== Oryza sativa Os02g0756800, Os02g0756800 protein [A0A0P0VQ17] ==

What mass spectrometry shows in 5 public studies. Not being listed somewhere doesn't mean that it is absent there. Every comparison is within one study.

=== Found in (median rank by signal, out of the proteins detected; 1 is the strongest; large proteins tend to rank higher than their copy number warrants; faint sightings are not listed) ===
* cultured cells  no. 1200 of 1900 (1 study)
* seed  no. 2500 of 6000 (1 study)
* shoot (Oryza sativa with Rhizoctonia solani)  no. 2500 of 4300 (1 study)
* shoot  no. 2500 of 4300 (1 study)
* leaf  no. 4600 of 7700 (2 studies, 4200 to 5100)

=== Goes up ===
* hd1-1 mutant vs wild type, both under long days — leaves of Oryza sativa subsp. japonica cv. Nipponbare plants — 1.8× (n=3)

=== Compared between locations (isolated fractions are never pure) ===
* seed vs leaf — Oryza sativa — 2.7× higher (n=3)